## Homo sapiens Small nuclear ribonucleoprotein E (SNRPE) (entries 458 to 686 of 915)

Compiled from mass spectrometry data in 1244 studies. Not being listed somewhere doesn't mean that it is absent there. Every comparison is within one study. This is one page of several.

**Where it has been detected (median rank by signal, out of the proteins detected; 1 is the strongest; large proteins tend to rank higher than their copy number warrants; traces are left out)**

- fibroblastic foci [rank 1000 of 2000 (2 studies, 380 to 1700)]
- A549 cells (Homo sapiens with Human adenovirus C serotype 5) [rank 1700 of 5600 (1 study)]
- A549 cells (Homo sapiens with Simian adenovirus Y25 with Severe acute respiratory syndrome coronavirus 2) [rank 1800 of 6400 (1 study)]
- LN-18 cells [rank 1100 of 2300 (1 study)]
- SK-HEP-1 cells [rank 1400 of 3600 (1 study)]
- CFPAC-1 cells [rank 1100 of 2200 (2 studies, 780 to 1400)]
- hepatocyte spheroids [rank 1400 of 3400 (2 studies, 1300 to 1400)]
- CD8+ T cell clones [rank 1200 of 2800 (1 study)]
- KM12L4a cells [rank 1800 of 5600 (1 study)]
- cancer-associated fibroblasts [rank 1900 of 6700 (2 studies, 960 to 2900)]
- ARPE-19 cells [rank 1900 of 6600 (2 studies, 330 to 3500)]
- ML-2 cells [rank 1800 of 5800 (1 study)]
- OCI-AML5 cells [rank 1800 of 5900 (1 study)]
- chronic lymphocytic leukemia cells [rank 1500 of 4000 (2 studies, 690 to 2300)]
- neural stem cell spheroids [rank 1200 of 2600 (1 study)]
- epithelium overlying fibroblastic foci [rank 1200 of 2500 (1 study)]
- induced neurons [rank 2000 of 6900 (4 studies, 640 to 3800)]
- podocytes [rank 1200 of 2400 (1 study)]
- Mast97 cells [rank 2200 of 8700 (1 study)]
- NB4 cells [rank 1900 of 6000 (1 study)]
- intestine [rank 1200 of 2600 (1 study)]
- RPTEC/TERT1 cells [rank 1400 of 3300 (2 studies, 1300 to 1400)]
- MUTZ-3 cells [rank 1600 of 4200 (1 study)]
- skeletal muscle fibers [rank 1000 of 1700 (4 studies, 740 to 1100)]
- BPH1 cells [rank 970 of 1600 (1 study)]
- thoracic aorta [rank 2000 of 6800 (1 study)]
- skeletal muscle [rank 1400 of 3100 (6 studies, 900 to 1700)]
- KCNR cells [rank 2300 of 8700 (1 study)]
- CD4+CCR6+ T cells [rank 1700 of 5000 (1 study)]
- bone marrow mesenchymal stem cells [rank 1300 of 2900 (2 studies, 920 to 1700)]
- ovarian carcinoma [rank 1700 of 4400 (1 study)]
- hepatocytes [rank 1600 of 3800 (6 studies, 820 to 2100)]
- Ewing sarcoma xenograft tumors (Homo sapiens with Mus musculus) [rank 1900 of 5600 (1 study)]
- neutrophils [rank 1400 of 2900 (3 studies, 1000 to 1900)]
- amnion [rank 1200 of 2100 (1 study)]
- H226 cells [rank 1400 of 3100 (1 study)]
- MAST109 cells [rank 2400 of 8700 (1 study)]
- CHLA-266 cells [rank 1300 of 2700 (1 study)]
- Hep3B2.1-7 cells [rank 2100 of 6600 (1 study)]
- 92-1 cells [rank 1400 of 2900 (1 study)]
- colorectal tumor [rank 1600 of 4000 (5 studies, 980 to 2000)]
- mesenchymal stem cells [rank 1800 of 5100 (4 studies, 540 to 2600)]
- 1BR3-hTERT cells [rank 2200 of 7400 (1 study)]
- monocytes [rank 1500 of 3400 (2 studies, 1300 to 1700)]
- skeletal muscle myotubes [rank 1500 of 3400 (2 studies, 1300 to 1700)]
- alveolar type 2 epithelial cells [rank 1300 of 2600 (1 study)]
- NB1 cells [rank 2400 of 8300 (2 studies, 870 to 3900)]
- SK-N-SH cells (Homo sapiens with West Nile virus) [rank 1500 of 3200 (1 study)]
- myoblasts [rank 1300 of 2700 (2 studies, 960 to 1700)]
- liver [rank 1800 of 4800 (16 studies, middle half 1300 to 2200)]
- BxPC-3 cells [rank 1300 of 2400 (1 study)]
- Mono-Mac-6 cells [rank 2000 of 6000 (1 study)]
- pancreatic tumor epithelium [rank 1500 of 3200 (1 study)]
- germinal vesicle oocytes [rank 2000 of 6000 (1 study)]
- WM-266-4 cells [rank 1300 of 2500 (1 study)]
- endothelial cells [rank 1700 of 4300 (1 study)]
- HBEC3-KT cells [rank 1800 of 4600 (1 study)]
- proximal tubular epithelial cells [rank 2100 of 6400 (1 study)]
- Hs 766T cells [rank 1300 of 2400 (2 studies, 800 to 1800)]
- honeycomb cyst airway [rank 1600 of 3500 (1 study)]
- bone marrow mesenchymal stromal cells [rank 1900 of 4800 (2 studies, 780 to 2900)]
- carotid atherosclerotic plaque [rank 1800 of 4400 (1 study)]
- mitral valve [rank 1500 of 3000 (1 study)]
- HPDE cells [rank 1400 of 2500 (1 study)]
- cerebellum [rank 1700 of 3800 (2 studies, 1300 to 2000)]
- MKN cells [rank 1300 of 2200 (1 study)]
- sonicate fluid [rank 1400 of 2700 (1 study)]
- tumor [rank 2200 of 6200 (1 study)]
- ECRF24 cells [rank 1600 of 3300 (1 study)]
- cardiac microtissue [rank 1600 of 3300 (1 study)]
- KBM-7 cells [rank 2400 of 7500 (1 study)]
- left ventricle [rank 2000 of 5000 (5 studies, 1200 to 3500)]
- tear fluid [rank 1500 of 3000 (3 studies, 1100 to 2000)]
- Caco-2 cells (Homo sapiens with Severe acute respiratory syndrome coronavirus 2) [rank 2000 of 5100 (4 studies, 1300 to 2800)]
- LS180 cells [rank 2900 of 11000 (1 study)]
- SU-DIPGXIII cells [rank 1400 of 2600 (1 study)]
- melanoma [rank 2400 of 7300 (3 studies, 370 to 2900)]
- SW480 cells [rank 2400 of 7200 (6 studies, 760 to 3400)]
- myoblasts (Homo sapiens with Zika virus) [rank 1600 of 3300 (1 study)]
- SK-BR-3 cells [rank 2100 of 5600 (3 studies, 300 to 2500)]
- SK-MEL-28 cells [rank 2400 of 7000 (2 studies, 1100 to 3700)]
- LPS141 cells [rank 2300 of 6600 (1 study)]
- SKOV3-IP1 cells [rank 2300 of 6300 (1 study)]
- granulosa cells [rank 2100 of 5200 (2 studies, 1400 to 2800)]
- pancreas [rank 1700 of 3600 (6 studies, 600 to 2500)]
- skin-derived mast cells [rank 1800 of 4100 (1 study)]
- SK-N-SH cells (Homo sapiens with Japanese encephalitis virus) [rank 1600 of 3200 (1 study)]
- skin mast cells [rank 1600 of 2900 (1 study)]
- N/TERT keratinocytes [rank 2000 of 4700 (1 study)]
- prostate cancer organoids [rank 2500 of 7100 (1 study)]
- cervical squamous cell carcinoma cells [rank 2300 of 6300 (1 study)]
- hTERT RPE-1 cells [rank 2600 of 7800 (2 studies, 240 to 4900)]
- SW48 cells [rank 1700 of 3400 (1 study)]
- craniopharyngioma [rank 1800 of 3600 (1 study)]
- internal thoracic artery endothelial cells [rank 1600 of 3000 (1 study)]
- TT cells [rank 2700 of 8100 (1 study)]
- UPMD2 cells [rank 1700 of 3200 (1 study)]
- PL45 cells [rank 1500 of 2500 (1 study)]
- breast cell lines [rank 1400 of 2300 (1 study)]
- cortical organoids [rank 2100 of 4800 (3 studies, 1400 to 2200)]
- monocytes (Homo sapiens with Zika virus) [rank 1600 of 2800 (1 study)]
- 293T cells (Homo sapiens with Severe acute respiratory syndrome coronavirus 2) [rank 2600 of 7600 (1 study)]
- pancreatic tumor [rank 2800 of 8200 (2 studies, 1800 to 3700)]
- HLE-B3 cells [rank 2100 of 4600 (1 study)]
- thymus [rank 1700 of 3100 (1 study)]
- MRC-5 cells [rank 2100 of 4700 (2 studies, 1500 to 2700)]
- Huh7 cells (Homo sapiens with Severe acute respiratory syndrome coronavirus 2) [rank 2700 of 7600 (1 study)]
- MDA-MB-231-LM2 cells [rank 2300 of 5600 (1 study)]
- kidney [rank 1700 of 3100 (4 studies, 1400 to 1800)]
- cultured breast cell line [rank 2600 of 6900 (1 study)]
- skull bone marrow [rank 2000 of 4300 (1 study)]
- pelvis bone marrow [rank 2300 of 5500 (1 study)]
- GAMG cells [rank 2600 of 7000 (2 studies, 2300 to 2900)]
- placental villi (Homo sapiens with Zika virus) [rank 1800 of 3200 (1 study)]
- MDA-MB-468 cells [rank 2300 of 5600 (5 studies, 680 to 5100)]
- coronary artery smooth muscle cells [rank 1900 of 3600 (2 studies, 1600 to 2100)]
- placental villi [rank 1800 of 3200 (1 study)]
- low-grade serous ovarian cancer cells [rank 1800 of 3400 (1 study)]
- bone marrow stromal stem cells [rank 1900 of 3700 (1 study)]
- exocrine pancreas parenchyma [rank 2500 of 5900 (1 study)]
- adipose tissue mast cells [rank 1800 of 3000 (1 study)]
- ABC-1 cells [rank 1900 of 3300 (1 study)]
- urothelial tumor cells [rank 2000 of 3700 (1 study)]
- HK-2 cells (Homo sapiens with Severe acute respiratory syndrome coronavirus 2) [rank 2100 of 4300 (1 study)]
- dental pulp stem cells [rank 2100 of 4400 (1 study)]
- PC-3 and PC-3M cells [rank 1700 of 2600 (1 study)]
- hTERT-BJ-5ta fibroblasts [rank 1600 of 2300 (1 study)]
- intermediate monocytes [rank 2100 of 4100 (1 study)]
- ERα-CALUX cells [rank 2200 of 4700 (1 study)]
- SNU-423 cells [rank 2700 of 6600 (1 study)]
- Ishikawa cells [rank 2400 of 5400 (2 studies, 1200 to 3600)]
- mammary epithelial and breast cancer cell lines [rank 2200 of 4300 (1 study)]
- uterine fluid [rank 1600 of 2400 (1 study)]
- low-grade serous ovarian carcinoma cell lines [rank 2400 of 5500 (1 study)]
- LM2 cells [rank 2800 of 7400 (1 study)]
- Tig120 fibroblasts [rank 2000 of 3500 (1 study)]
- RERF-LC-KJ cells [rank 1900 of 3300 (1 study)]
- D283 Med cells [rank 3300 of 9600 (1 study)]
- MRC-5 cells (Homo sapiens with Simian adenovirus Y25 with Severe acute respiratory syndrome coronavirus 2) [rank 2600 of 5900 (1 study)]
- KMS-34 cells [rank 2300 of 4700 (1 study)]
- cerebral cortex [rank 2700 of 6100 (2 studies, 1800 to 3600)]
- SK-MEL-2 cells [rank 2800 of 6600 (1 study)]
- gingival fibroblasts (Homo sapiens with Human alphaherpesvirus 1) [rank 2500 of 5200 (1 study)]
- Hs 578T cells [rank 2600 of 5600 (2 studies, 1400 to 3800)]
- glomeruli [rank 2200 of 4000 (2 studies, 1200 to 3200)]
- pluripotent stem cell-derived neurons [rank 2200 of 4100 (1 study)]
- RT-112 cells [rank 1800 of 2600 (1 study)]
- MEL202 R625G-DEG cells [rank 3100 of 7900 (1 study)]
- NCI-H838 cells [rank 2000 of 3100 (1 study)]
- nasal epithelium ALI culture (Homo sapiens with Severe acute respiratory syndrome coronavirus 2) [rank 2300 of 4300 (1 study)]
- HPAF-II cells [rank 2200 of 3800 (2 studies, 1500 to 2900)]
- UPMM3 cells [rank 2000 of 3200 (1 study)]
- white matter [rank 2600 of 5200 (2 studies, 1200 to 4000)]
- interventricular septum [rank 2600 of 5400 (1 study)]
- SK-N-SH cells [rank 2100 of 3300 (1 study)]
- T2 cells [rank 2500 of 4700 (1 study)]
- lymphoblastoid cells [rank 2200 of 3600 (2 studies, 1300 to 3000)]
- brainstem [rank 2300 of 4000 (1 study)]
- nasal epithelium ALI culture [rank 2400 of 4300 (1 study)]
- HaCaT cells (Homo sapiens with Human alphaherpesvirus 1) [rank 2800 of 5800 (1 study)]
- synovial fibroblasts [rank 2800 of 6000 (1 study)]
- urothelial tumoroids [rank 2300 of 3800 (1 study)]
- UPMM2 cells [rank 2000 of 3000 (1 study)]
- myocardium [rank 2000 of 2800 (1 study)]
- THP-1 cells (Homo sapiens with Semliki Forest virus) [rank 2600 of 4900 (1 study)]
- HFFF-TERT fibroblasts (Homo sapiens with Vaccinia virus) [rank 3100 of 6900 (2 studies, 2100 to 4100)]
- ileum [rank 2200 of 3500 (1 study)]
- fibroblasts (Homo sapiens with human cytomegalovirus) [rank 3100 of 6600 (1 study)]
- cartilage chondrocytes [rank 2100 of 3100 (1 study)]
- kidney tubules [rank 2700 of 5000 (1 study)]
- astrocytes (Homo sapiens with Human immunodeficiency virus 1 with Severe acute respiratory syndrome coronavirus 2) [rank 2900 of 5600 (1 study)]
- A-498 cells [rank 2800 of 5300 (2 studies, 1800 to 3800)]
- kidney cortex [rank 2200 of 3100 (3 studies, 65 to 2200)]
- SW480 and SW620 cells [rank 2300 of 3700 (1 study)]
- SNU-C5 cells (Homo sapiens with Escherichia coli) [rank 3700 of 9100 (1 study)]
- pancreatic stroma [rank 2800 of 5300 (1 study)]
- SCaBER cells [rank 2900 of 5400 (1 study)]
- pericytes [rank 3200 of 6500 (1 study)]
- SNU-C5 cells [rank 3600 of 8000 (1 study)]
- peripheral blood leukocytes [rank 2600 of 4100 (1 study)]
- astrocytes (Homo sapiens with Severe acute respiratory syndrome coronavirus 2) [rank 3000 of 5600 (1 study)]
- HFFF-TERT fibroblasts [rank 3300 of 6900 (2 studies, 2200 to 4500)]
- lung microvascular endothelial cells [rank 2700 of 4600 (1 study)]
- hippocampus [rank 2600 of 4100 (1 study)]
- QH cells [rank 2400 of 3500 (1 study)]
- bronchial epithelial cells (Homo sapiens with Severe acute respiratory syndrome coronavirus 2) [rank 3000 of 5400 (1 study)]
- SK-N-SH cells (Homo sapiens with Severe acute respiratory syndrome coronavirus 2) [rank 2800 of 4600 (1 study)]
- AC16 cells (Homo sapiens with Severe acute respiratory syndrome coronavirus 2) [rank 2700 of 4400 (1 study)]
- NALM-6 cells [rank 3700 of 8100 (1 study)]
- TEX cells [rank 3400 of 6800 (1 study)]
- pericytes (Homo sapiens with Severe acute respiratory syndrome coronavirus 2) [rank 3400 of 6500 (1 study)]
- naive pluripotent stem cells [rank 2800 of 4300 (1 study)]
- pericytes (Homo sapiens with Human immunodeficiency virus 1 with Severe acute respiratory syndrome coronavirus 2) [rank 3400 of 6500 (1 study)]
- HCCLM3 cells [rank 3300 of 5800 (1 study)]
- metastatic pancreatic ductal adenocarcinoma tumor [rank 3600 of 7000 (1 study)]
- HFF cells infected with parasites (Toxoplasma gondii with Homo sapiens) [rank 2700 of 4000 (1 study)]
- bronchial epithelial cells (Homo sapiens with Severe acute respiratory syndrome-related coronavirus) [rank 3200 of 5400 (1 study)]
- TIG-3 cells [rank 3500 of 6700 (1 study)]
- embryoid bodies [rank 3000 of 4700 (1 study)]
- NCI-H1568 cells [rank 3700 of 7200 (1 study)]
- cancer cell lines [rank 3700 of 6900 (2 studies, 2400 to 5000)]
- mesangial cells [rank 3700 of 6800 (1 study)]
- U1 cells (Homo sapiens with Human immunodeficiency virus 1) [rank 3600 of 6400 (1 study)]
- sperm [rank 3700 of 6800 (2 studies, 2600 to 4800)]
- HFFF-TERT fibroblasts (Homo sapiens with Human betaherpesvirus 5) [rank 4000 of 7800 (1 study)]
- right atrium [rank 3300 of 5300 (1 study)]
- bladder cancer cell lines [rank 3400 of 4900 (1 study)]
- iPSC-derived neuronal cells [rank 4300 of 7600 (1 study)]
- valve interstitial cells [rank 4300 of 7600 (1 study)]
- left atrium [rank 3600 of 5300 (1 study)]
- GSC456 glioblastoma stem cells [rank 4200 of 7000 (1 study)]
- head and neck squamous cell carcinoma tumor [rank 4800 of 9200 (1 study)]
- liver spheroids [rank 3900 of 5900 (1 study)]
- Huh7 cells (Homo sapiens with SARS coronavirus) [rank 4100 of 6500 (1 study)]
- iPSC-derived neural cells [rank 4700 of 8300 (1 study)]
- HFFF-TERT fibroblasts (Homo sapiens with human cytomegalovirus) [rank 4000 of 5800 (1 study)]
- THP-1 macrophages (Homo sapiens with Vaccinia virus) [rank 4500 of 7200 (1 study)]
- WM239A cells [rank 4500 of 7200 (1 study)]
- RC-K8 cells [rank 4900 of 7800 (1 study)]
- A549-hACE2 cells [rank 4700 of 6700 (1 study)]
- prefrontal cortex [rank 5300 of 8500 (1 study)]
- LS1034 cells [rank 5100 of 7900 (1 study)]
- iPSC-derived retinal pigment epithelium [rank 5000 of 7600 (1 study)]
- lymphoma cell lines [rank 5800 of 9100 (1 study)]

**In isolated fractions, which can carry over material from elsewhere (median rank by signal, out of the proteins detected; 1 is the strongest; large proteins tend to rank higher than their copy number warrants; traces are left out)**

- HEK293F cells, nucleus [rank 48 of 5100 (1 study)]
- BEAS-2B cells, nucleus [rank 72 of 3600 (1 study)]
- coronary artery endothelial cells, nucleus [rank 47 of 1200 (1 study)]
- A549 cells, nucleus [rank 64 of 1500 (1 study)]
- foreskin fibroblasts, nucleus [rank 120 of 4500 (1 study)]